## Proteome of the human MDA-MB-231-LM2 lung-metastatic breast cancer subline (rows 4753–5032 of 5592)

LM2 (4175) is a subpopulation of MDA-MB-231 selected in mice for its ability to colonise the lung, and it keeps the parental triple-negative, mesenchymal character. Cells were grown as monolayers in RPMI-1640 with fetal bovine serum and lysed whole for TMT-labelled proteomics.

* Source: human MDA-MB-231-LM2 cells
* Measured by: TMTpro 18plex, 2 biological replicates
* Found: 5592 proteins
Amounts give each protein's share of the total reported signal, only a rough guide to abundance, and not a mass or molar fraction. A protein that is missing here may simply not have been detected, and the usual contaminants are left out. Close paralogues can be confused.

4753. SHPRH, E3 ubiquitin-protein ligase SHPRH [Q149N8]	34 ppm
4754. PRUNE1, Exopolyphosphatase PRUNE1 [Q86TP1]	34 ppm
4755. BSPRY, B box and SPRY domain-containing protein [Q5W0U4]	34 ppm
4756. CENPV, Centromere protein V [Q7Z7K6]	34 ppm
4757. RAB27A, Ras-related protein Rab-27A [P51159]	34 ppm
4758. ZNF618, Zinc finger protein 618 [Q5T7W0]	34 ppm
4759. LRATD2, Protein LRATD2 [Q96KN1]	34 ppm
4760. PACSIN3, Protein kinase C and casein kinase substrate in neurons protein 3 [Q9UKS6]	34 ppm
4761. ACBD7, Acyl-CoA-binding domain-containing protein 7 [Q8N6N7]	34 ppm
4762. CHMP5, Charged multivesicular body protein 5 [Q9NZZ3]	34 ppm
4763. NAV1, Neuron navigator 1 [Q8NEY1]	34 ppm
4764. PROCR, Endothelial protein C receptor [Q9UNN8]	34 ppm
4765. DMXL1, DmX-like protein 1 [Q9Y485]	34 ppm
4766. NFX1, Transcriptional repressor NF-X1 [Q12986]	34 ppm
4767. MT1X, Metallothionein-1X [P80297]	34 ppm
4768. MBNL2, Muscleblind-like protein 2 [Q5VZF2]	34 ppm
4769. ATPAF1, ATP synthase mitochondrial F1 complex assembly factor 1 [Q5TC12]	34 ppm
4770. DENND1A, DENN domain-containing protein 1A [Q8TEH3]	34 ppm
4771. ASH1L, Histone-lysine N-methyltransferase ASH1L [Q9NR48]	34 ppm
4772. KIF20A, Kinesin-like protein KIF20A [O95235]	33 ppm
4773. EPN1, Epsin-1 [Q9Y6I3]	33 ppm
4774. LSM14A, Protein LSM14 homolog A [Q8ND56]	33 ppm
4775. NSUN4, 5-cytosine rRNA methyltransferase NSUN4 [Q96CB9]	33 ppm
4776. TRIM11, E3 ubiquitin-protein ligase TRIM11 [Q96F44]	33 ppm
4777. IRF2BP2, Interferon regulatory factor 2-binding protein 2 [Q7Z5L9]	33 ppm
4778. TCAF2, TRPM8 channel-associated factor 2 [A6NFQ2]	33 ppm
4779. B3GAT3, Galactosylgalactosylxylosylprotein 3-beta-glucuronosyltransferase 3 [O94766]	33 ppm
4780. TENT2, Poly(A) RNA polymerase GLD2 [Q6PIY7]	33 ppm
4781. PFKFB2, 6-phosphofructo-2-kinase/fructose-2,6-bisphosphatase 2 [O60825]	33 ppm
4782. CENPU, Centromere protein U [Q71F23]	33 ppm
4783. RPL29, Large ribosomal subunit protein eL29 [P47914]	33 ppm
4784. PAPOLG, Poly(A) polymerase gamma [Q9BWT3]	33 ppm
4785. MIS12, Protein MIS12 homolog [Q9H081]	33 ppm
4786. GPAT4, Glycerol-3-phosphate acyltransferase 4 [Q86UL3]	33 ppm
4787. ETS1, Protein C-ets-1 [P14921]	33 ppm
4788. ZMYND11, Zinc finger MYND domain-containing protein 11 [Q15326]	33 ppm
4789. ZFYVE1, Zinc finger FYVE domain-containing protein 1 [Q9HBF4]	33 ppm
4790. SLC25A40, Mitochondrial glutathione transporter SLC25A40 [Q8TBP6]	33 ppm
4791. RNF170, E3 ubiquitin-protein ligase RNF170 [Q96K19]	33 ppm
4792. PDLIM2, PDZ and LIM domain protein 2 [Q96JY6]	33 ppm
4793. NECTIN1, Nectin-1 [Q15223]	33 ppm
4794. ABCA12, Glucosylceramide transporter ABCA12 [Q86UK0]	33 ppm
4795. USP20, Ubiquitin carboxyl-terminal hydrolase 20 [Q9Y2K6]	33 ppm
4796. NME3, Nucleoside diphosphate kinase 3 [Q13232]	33 ppm
4797. HIF1AN, Hypoxia-inducible factor 1-alpha inhibitor [Q9NWT6]	33 ppm
4798. MTARC2, Mitochondrial amidoxime reducing component 2 [Q969Z3]	33 ppm
4799. CCDC88C, Protein Daple [Q9P219]	33 ppm
4800. COPS7A, COP9 signalosome complex subunit 7a [Q9UBW8]	33 ppm
4801. PPIL2, RING-type E3 ubiquitin-protein ligase PPIL2 [Q13356]	33 ppm
4802. MOCS1, Molybdenum cofactor biosynthesis protein 1 [Q9NZB8]	33 ppm
4803. DVL2, Segment polarity protein dishevelled homolog DVL-2 [O14641]	33 ppm
4804. RTN4IP1, NAD(P)H oxidoreductase RTN4IP1, mitochondrial [Q8WWV3]	33 ppm
4805. SMARCAL1, SWI/SNF-related matrix-associated actin-dependent regulator of chromatin subfamily A-like protein 1 [Q9NZC9]	33 ppm
4806. UQCRQ, Cytochrome b-c1 complex subunit 8 [O14949]	33 ppm
4807. PRPF38B, Pre-mRNA-splicing factor 38B [Q5VTL8]	33 ppm
4808. PTRH1, Peptidyl-tRNA hydrolase [Q86Y79]	33 ppm
4809. EP300, Histone acetyltransferase p300 [Q09472]	33 ppm
4810. SPC24, Kinetochore protein Spc24 [Q8NBT2]	32 ppm
4811. LSM7, U6 snRNA-associated Sm-like protein LSm7 [Q9UK45]	32 ppm
4812. SMPD1, Sphingomyelin phosphodiesterase [P17405]	32 ppm
4813. PTPN3, Tyrosine-protein phosphatase non-receptor type 3 [P26045]	32 ppm
4814. ALG11, GDP-Man:Man(3)GlcNAc(2)-PP-Dol alpha-1,2-mannosyltransferase [Q2TAA5]	32 ppm
4815. MYO9A, Unconventional myosin-IXa [B2RTY4]	32 ppm
4816. RTN3, Reticulon-3 [O95197]	32 ppm
4817. AP4B1, AP-4 complex subunit beta-1 [Q9Y6B7]	32 ppm
4818. ALS2, Alsin [Q96Q42]	32 ppm
4819. RALYL, RNA-binding Raly-like protein [Q86SE5]	32 ppm
4820. PBX1, Pre-B-cell leukemia transcription factor 1 [P40424]	32 ppm
4821. PGGT1B, Geranylgeranyl transferase type-1 subunit beta [P53609]	32 ppm
4822. AKAP11, A-kinase anchor protein 11 [Q9UKA4]	32 ppm
4823. B4GALT1, Beta-1,4-galactosyltransferase 1 [P15291]	32 ppm
4824. PTMS, Parathymosin [P20962]	32 ppm
4825. KMT2D, Histone-lysine N-methyltransferase 2D [O14686]	32 ppm
4826. EMC10, ER membrane protein complex subunit 10 [Q5UCC4]	32 ppm
4827. ESRRA, Steroid hormone receptor ERR1 [P11474]	32 ppm
4828. UBE2D3, Ubiquitin-conjugating enzyme E2 D3 [P61077]	32 ppm
4829. HEATR6, HEAT repeat-containing protein 6 [Q6AI08]	32 ppm
4830. TCEA3, Transcription elongation factor A protein 3 [O75764]	32 ppm
4831. GLCE, D-glucuronyl C5-epimerase [O94923]	32 ppm
4832. PRKACA, cAMP-dependent protein kinase catalytic subunit alpha [P17612]	32 ppm
4833. FIZ1, Flt3-interacting zinc finger protein 1 [Q96SL8]	32 ppm
4834. GPATCH2, G patch domain-containing protein 2 [Q9NW75]	32 ppm
4835. PRDM2, PR domain zinc finger protein 2 [Q13029]	32 ppm
4836. RBM47, RNA-binding protein 47 [A0AV96]	32 ppm
4837. MTAP, S-methyl-5'-thioadenosine phosphorylase [Q13126]	32 ppm
4838. APTX, Aprataxin [Q7Z2E3]	32 ppm
4839. MPV17L2, Mpv17-like protein 2 [Q567V2]	32 ppm
4840. CNKSR1, Connector enhancer of kinase suppressor of ras 1 [Q969H4]	32 ppm
4841. OSBPL6, Oxysterol-binding protein-related protein 6 [Q9BZF3]	32 ppm
4842. HAUS1, HAUS augmin-like complex subunit 1 [Q96CS2]	32 ppm
4843. NR2C2, Nuclear receptor subfamily 2 group C member 2 [P49116]	32 ppm
4844. CERS5, Ceramide synthase 5 [Q8N5B7]	32 ppm
4845. MED22, Mediator of RNA polymerase II transcription subunit 22 [Q15528]	32 ppm
4846. CISD1, CDGSH iron-sulfur domain-containing protein 1 [Q9NZ45]	32 ppm
4847. CHAC2, Glutathione-specific gamma-glutamylcyclotransferase 2 [Q8WUX2]	32 ppm
4848. PPP1CA, Serine/threonine-protein phosphatase PP1-alpha catalytic subunit [P62136]	32 ppm
4849. GNB2, Guanine nucleotide-binding protein G(I)/G(S)/G(T) subunit beta-2 [P62879]	32 ppm
4850. BCL10, B-cell lymphoma/leukemia 10 [O95999]	32 ppm
4851. POMGNT2, Protein O-linked-mannose beta-1,4-N-acetylglucosaminyltransferase 2 [Q8NAT1]	32 ppm
4852. CUX1, Protein CASP [Q13948]	32 ppm
4853. TTC17, Tetratricopeptide repeat protein 17 [Q96AE7]	32 ppm
4854. MED10, Mediator of RNA polymerase II transcription subunit 10 [Q9BTT4]	32 ppm
4855. DNAJA3, DnaJ homolog subfamily A member 3, mitochondrial [Q96EY1]	32 ppm
4856. NRF1, Nuclear respiratory factor 1 [Q16656]	31 ppm
4857. SLC1A4, Neutral amino acid transporter A [P43007]	31 ppm
4858. PGS1, CDP-diacylglycerol--glycerol-3-phosphate 3-phosphatidyltransferase, mitochondrial [Q32NB8]	31 ppm
4859. STK4, Serine/threonine-protein kinase 4 [Q13043]	31 ppm
4860. RIPK2, Receptor-interacting serine/threonine-protein kinase 2 [O43353]	31 ppm
4861. NT5C3B, 7-methylguanosine phosphate-specific 5'-nucleotidase [Q969T7]	31 ppm
4862. DMAC2, Distal membrane-arm assembly complex protein 2 [Q9NW81]	31 ppm
4863. OGFOD3, 2-oxoglutarate and iron-dependent oxygenase domain-containing protein 3 [Q6PK18]	31 ppm
4864. SLC35A3, UDP-N-acetylglucosamine transporter [Q9Y2D2]	31 ppm
4865. LSM3, U6 snRNA-associated Sm-like protein LSm3 [P62310]	31 ppm
4866. XIAP, E3 ubiquitin-protein ligase XIAP [P98170]	31 ppm
4867. CNOT3, CCR4-NOT transcription complex subunit 3 [O75175]	31 ppm
4868. TIMM23, Mitochondrial import inner membrane translocase subunit Tim23 [O14925]	31 ppm
4869. PPP3CB, Serine/threonine-protein phosphatase 2B catalytic subunit beta isoform [P16298]	31 ppm
4870. TGS1, Trimethylguanosine synthase [Q96RS0]	31 ppm
4871. MDP1, Magnesium-dependent phosphatase 1 [Q86V88]	31 ppm
4872. COL8A1, Collagen alpha-1(VIII) chain [P27658]	31 ppm
4873. GOSR1, Golgi SNAP receptor complex member 1 [O95249]	31 ppm
4874. KMO, Kynurenine 3-monooxygenase [O15229]	31 ppm
4875. PWWP2A, PWWP domain-containing protein 2A [Q96N64]	31 ppm
4876. HPS5, BLOC-2 complex member HPS5 [Q9UPZ3]	31 ppm
4877. REEP4, Receptor expression-enhancing protein 4 [Q9H6H4]	31 ppm
4878. CRLF3, Cytokine receptor-like factor 3 [Q8IUI8]	31 ppm
4879. NR2C1, Nuclear receptor subfamily 2 group C member 1 [P13056]	31 ppm
4880. CD276, CD276 antigen [Q5ZPR3]	31 ppm
4881. TMEM135, Transmembrane protein 135 [Q86UB9]	31 ppm
4882. TIMM10, Mitochondrial import inner membrane translocase subunit Tim10 [P62072]	31 ppm
4883. DFFB, DNA fragmentation factor subunit beta [O76075]	31 ppm
4884. HS1BP3, HCLS1-binding protein 3 [Q53T59]	31 ppm
4885. HDGFL3, Hepatoma-derived growth factor-related protein 3 [Q9Y3E1]	31 ppm
4886. TSC22D4, TSC22 domain family protein 4 [Q9Y3Q8]	31 ppm
4887. ATG5, Autophagy protein 5 [Q9H1Y0]	31 ppm
4888. KAT2A, Histone acetyltransferase KAT2A [Q92830]	31 ppm
4889. EPHX2, Bifunctional epoxide hydrolase 2 [P34913]	31 ppm
4890. PON2, Serum paraoxonase/arylesterase 2 [Q15165]	31 ppm
4891. MT-ND1, NADH-ubiquinone oxidoreductase chain 1 [P03886]	31 ppm
4892. SURF1, Surfeit locus protein 1 [Q15526]	31 ppm
4893. PCCA, Propionyl-CoA carboxylase alpha chain, mitochondrial [P05165]	31 ppm
4894. SELENOH, Selenoprotein H [Q8IZQ5]	31 ppm
4895. SEPHS2, Selenide, water dikinase 2 [Q99611]	31 ppm
4896. CNOT6, CCR4-NOT transcription complex subunit 6 [Q9ULM6]	30 ppm
4897. ARID4A, AT-rich interactive domain-containing protein 4A [P29374]	30 ppm
4898. E2F4, Transcription factor E2F4 [Q16254]	30 ppm
4899. KDELR1, ER lumen protein-retaining receptor 1 [P24390]	30 ppm
4900. WDR45, WD repeat domain phosphoinositide-interacting protein 4 [Q9Y484]	30 ppm
4901. POF1B, Protein POF1B [Q8WVV4]	30 ppm
4902. RNF123, E3 ubiquitin-protein ligase RNF123 [Q5XPI4]	30 ppm
4903. WLS, Protein wntless homolog [Q5T9L3]	30 ppm
4904. GALNT6, Polypeptide N-acetylgalactosaminyltransferase 6 [Q8NCL4]	30 ppm
4905. ZNF511, Zinc finger protein 511 [Q8NB15]	30 ppm
4906. PLEKHG4, Puratrophin-1 [Q58EX7]	30 ppm
4907. NDUFB6, NADH dehydrogenase [ubiquinone] 1 beta subcomplex subunit 6 [O95139]	30 ppm
4908. MIER1, Mesoderm induction early response protein 1 [Q8N108]	30 ppm
4909. SUMO4, Small ubiquitin-related modifier 4 [Q6EEV6]	30 ppm
4910. CCDC9B, Coiled-coil domain-containing protein 9B [Q6ZUT6]	30 ppm
4911. TBC1D17, TBC1 domain family member 17 [Q9HA65]	30 ppm
4912. WDR70, WD repeat-containing protein 70 [Q9NW82]	30 ppm
4913. FRMD8, FERM domain-containing protein 8 [Q9BZ67]	30 ppm
4914. TUBAL3, Tubulin alpha chain-like 3 [A6NHL2]	30 ppm
4915. NDUFAF3, NADH dehydrogenase [ubiquinone] 1 alpha subcomplex assembly factor 3 [Q9BU61]	30 ppm
4916. GMNN, Geminin [O75496]	30 ppm
4917. ZC3H12A, Endoribonuclease ZC3H12A [Q5D1E8]	30 ppm
4918. AGPAT3, 1-acyl-sn-glycerol-3-phosphate acyltransferase gamma [Q9NRZ7]	30 ppm
4919. CTIF, CBP80/20-dependent translation initiation factor [O43310]	30 ppm
4920. METTL5, rRNA N(6)-adenosine-methyltransferase METTL5 [Q9NRN9]	30 ppm
4921. LETMD1, LETM1 domain-containing protein 1 [Q6P1Q0]	30 ppm
4922. ZBTB21, Zinc finger and BTB domain-containing protein 21 [Q9ULJ3]	30 ppm
4923. SYNJ1, Synaptojanin-1 [O43426]	30 ppm
4924. FBXL20, F-box/LRR-repeat protein 20 [Q96IG2]	30 ppm
4925. NAGA, Alpha-N-acetylgalactosaminidase [P17050]	30 ppm
4926. KMT2C, Histone-lysine N-methyltransferase 2C [Q8NEZ4]	30 ppm
4927. MSL2, E3 ubiquitin-protein ligase MSL2 [Q9HCI7]	30 ppm
4928. PLEKHH3, Pleckstrin homology domain-containing family H member 3 [Q7Z736]	30 ppm
4929. LDLRAP1, Low density lipoprotein receptor adapter protein 1 [Q5SW96]	30 ppm
4930. AHCYL2, Adenosylhomocysteinase 3 [Q96HN2]	30 ppm
4931. ABCD1, ATP-binding cassette sub-family D member 1 [P33897]	30 ppm
4932. CLK1, Dual specificity protein kinase CLK1 [P49759]	29 ppm
4933. FAM8A1, Protein FAM8A1 [Q9UBU6]	29 ppm
4934. PIK3R2, Phosphatidylinositol 3-kinase regulatory subunit beta [O00459]	29 ppm
4935. CLP1, Polyribonucleotide 5'-hydroxyl-kinase Clp1 [Q92989]	29 ppm
4936. ATP5F1E, ATP synthase F(1) complex subunit epsilon, mitochondrial [P56381]	29 ppm
4937. ZNF280D, Zinc finger protein 280D [Q6N043]	29 ppm
4938. SOWAHC, Ankyrin repeat domain-containing protein SOWAHC [Q53LP3]	29 ppm
4939. AP3M2, AP-3 complex subunit mu-2 [P53677]	29 ppm
4940. PTK2B, Protein-tyrosine kinase 2-beta [Q14289]	29 ppm
4941. LZTS2, Leucine zipper putative tumor suppressor 2 [Q9BRK4]	29 ppm
4942. INTS15, Integrator complex subunit 15 [Q96N11]	29 ppm
4943. ADISSP, Adipose-secreted signaling protein [Q9GZN8]	29 ppm
4944. NFKBIE, NF-kappa-B inhibitor epsilon [O00221]	29 ppm
4945. EMC4, ER membrane protein complex subunit 4 [Q5J8M3]	29 ppm
4946. METTL4, N(6)-adenine-specific methyltransferase METTL4 [Q8N3J2]	29 ppm
4947. SLC4A2, Anion exchange protein 2 [P04920]	29 ppm
4948. PHACTR4, Phosphatase and actin regulator 4 [Q8IZ21]	29 ppm
4949. GALNT1, Polypeptide N-acetylgalactosaminyltransferase 1 [Q10472]	29 ppm
4950. RDH14, Retinol dehydrogenase 14 [Q9HBH5]	29 ppm
4951. CERS6, Ceramide synthase 6 [Q6ZMG9]	29 ppm
4952. C6orf89, Bombesin receptor-activated protein C6orf89 [Q6UWU4]	29 ppm
4953. ABTB2, Ankyrin repeat and BTB/POZ domain-containing protein 2 [Q8N961]	29 ppm
4954. MGLL, Monoglyceride lipase [Q99685]	29 ppm
4955. EIF2AK1, Eukaryotic translation initiation factor 2-alpha kinase 1 [Q9BQI3]	29 ppm
4956. DGKZ, Diacylglycerol kinase zeta [Q13574]	29 ppm
4957. ZBTB10, Zinc finger and BTB domain-containing protein 10 [Q96DT7]	29 ppm
4958. MTO1, 5-taurinomethyluridine-[tRNA] synthase subunit MTO1, mitochondrial [Q9Y2Z2]	29 ppm
4959. SNX25, Sorting nexin-25 [Q9H3E2]	29 ppm
4960. PCBP3, Poly(rC)-binding protein 3 [P57721]	29 ppm
4961. OXR1, Oxidation resistance protein 1 [Q8N573]	29 ppm
4962. ITSN1, Intersectin-1 [Q15811]	29 ppm
4963. SDC1, Syndecan-1 [P18827]	29 ppm
4964. PIBF1, Progesterone-induced-blocking factor 1 [Q8WXW3]	29 ppm
4965. EXOSC8, Exosome complex component RRP43 [Q96B26]	29 ppm
4966. TDP2, Tyrosyl-DNA phosphodiesterase 2 [O95551]	29 ppm
4967. TENT4A, Terminal nucleotidyltransferase 4A [Q5XG87]	29 ppm
4968. RALB, Ras-related protein Ral-B [P11234]	29 ppm
4969. WWC1, Protein KIBRA [Q8IX03]	29 ppm
4970. GLCCI1, Glucocorticoid-induced transcript 1 protein [Q86VQ1]	29 ppm
4971. STYX, Serine/threonine/tyrosine-interacting protein [Q8WUJ0]	29 ppm
4972. NMT2, Glycylpeptide N-tetradecanoyltransferase 2 [O60551]	29 ppm
4973. HSD17B2, 17-beta-hydroxysteroid dehydrogenase type 2 [P37059]	29 ppm
4974. OSBPL5, Oxysterol-binding protein-related protein 5 [Q9H0X9]	29 ppm
4975. VPS36, Vacuolar protein-sorting-associated protein 36 [Q86VN1]	28 ppm
4976. SEC11C, Signal peptidase complex catalytic subunit SEC11C [Q9BY50]	28 ppm
4977. FASTKD1, FAST kinase domain-containing protein 1, mitochondrial [Q53R41]	28 ppm
4978. KIF16B, Kinesin-like protein KIF16B [Q96L93]	28 ppm
4979. CPNE2, Copine-2 [Q96FN4]	28 ppm
4980. CDK11B, Cyclin-dependent kinase 11B [P21127]	28 ppm
4981. LIN9, Protein lin-9 homolog [Q5TKA1]	28 ppm
4982. ALG13, UDP-N-acetylglucosamine transferase subunit ALG13 [Q9NP73]	28 ppm
4983. PLXNB1, Plexin-B1 [O43157]	28 ppm
4984. TARBP2, RISC-loading complex subunit TARBP2 [Q15633]	28 ppm
4985. YJU2B, Probable splicing factor YJU2B [P13994]	28 ppm
4986. RFXANK, DNA-binding protein RFXANK [O14593]	28 ppm
4987. FA2H, Fatty acid 2-hydroxylase [Q7L5A8]	28 ppm
4988. TSC1, Hamartin [Q92574]	28 ppm
4989. CHLSN, Protein cholesin [Q9BRJ6]	28 ppm
4990. DTNBP1, Dysbindin [Q96EV8]	28 ppm
4991. ANO6, Anoctamin-6 [Q4KMQ2]	28 ppm
4992. SPIN1, Spindlin-1 [Q9Y657]	28 ppm
4993. MTCL1, Microtubule cross-linking factor 1 [Q9Y4B5]	28 ppm
4994. C7orf25, UPF0415 protein C7orf25 [Q9BPX7]	28 ppm
4995. EZH2, Histone-lysine N-methyltransferase EZH2 [Q15910]	28 ppm
4996. BOLA1, BolA-like protein 1 [Q9Y3E2]	28 ppm
4997. MFN2, Mitofusin-2 [O95140]	28 ppm
4998. YEATS2, YEATS domain-containing protein 2 [Q9ULM3]	28 ppm
4999. H3-3A, Histone H3.3 [P84243]	28 ppm
5000. ARHGAP4, Rho GTPase-activating protein 4 [P98171]	28 ppm
5001. GLYATL2, Glycine N-acyltransferase-like protein 2 [Q8WU03]	28 ppm
5002. DAAM1, Disheveled-associated activator of morphogenesis 1 [Q9Y4D1]	28 ppm
5003. GOLGA7, Golgin subfamily A member 7 [Q7Z5G4]	28 ppm
5004. ABHD4, (Lyso)-N-acylphosphatidylethanolamine lipase [Q8TB40]	28 ppm
5005. TM9SF1, Transmembrane 9 superfamily member 1 [O15321]	28 ppm
5006. TAF9, Transcription initiation factor TFIID subunit 9 [Q16594]	28 ppm
5007. CMIP, C-Maf-inducing protein [Q8IY22]	28 ppm
5008. MRPL58, Large ribosomal subunit protein mL62 [Q14197]	28 ppm
5009. GABARAP, Gamma-aminobutyric acid receptor-associated protein [O95166]	28 ppm
5010. IVL, Involucrin [P07476]	28 ppm
5011. GLRX5, Glutaredoxin-related protein 5, mitochondrial [Q86SX6]	28 ppm
5012. CLOCK, Circadian locomoter output cycles protein kaput [O15516]	28 ppm
5013. PAXIP1, PAX-interacting protein 1 [Q6ZW49]	28 ppm
5014. SUMF1, Formylglycine-generating enzyme [Q8NBK3]	28 ppm
5015. MLLT6, Protein AF-17 [P55198]	28 ppm
5016. PAAF1, Proteasomal ATPase-associated factor 1 [Q9BRP4]	28 ppm
5017. H6PD, GDH/6PGL endoplasmic bifunctional protein [O95479]	28 ppm
5018. SLU7, Pre-mRNA-splicing factor SLU7 [O95391]	28 ppm
5019. ANKRD13A, Ankyrin repeat domain-containing protein 13A [Q8IZ07]	28 ppm
5020. RSBN1L, Lysine-specific demethylase RSBN1L [Q6PCB5]	28 ppm
5021. KDM5A, Lysine-specific demethylase 5A [P29375]	28 ppm
5022. ISY1, Pre-mRNA-splicing factor ISY1 homolog [Q9ULR0]	28 ppm
5023. PHLDB1, Pleckstrin homology-like domain family B member 1 [Q86UU1]	28 ppm
5024. POLR2J, DNA-directed RNA polymerase II subunit RPB11-a [P52435]	28 ppm
5025. KLRG2, Killer cell lectin-like receptor subfamily G member 2 [A4D1S0]	27 ppm
5026. VPS4A, Vacuolar protein sorting-associated protein 4A [Q9UN37]	27 ppm
5027. SIAH2, E3 ubiquitin-protein ligase SIAH2 [O43255]	27 ppm
5028. PISD, Phosphatidylserine decarboxylase proenzyme, mitochondrial [Q9UG56]	27 ppm
5029. SNAPIN, SNARE-associated protein Snapin [O95295]	27 ppm
5030. PPP2R2D, Serine/threonine-protein phosphatase 2A 55 kDa regulatory subunit B delta isoform [Q66LE6]	27 ppm
5031. KATNB1, Katanin p80 WD40 repeat-containing subunit B1 [Q9BVA0]	27 ppm
5032. LCLAT1, Lysocardiolipin acyltransferase 1 [Q6UWP7]	27 ppm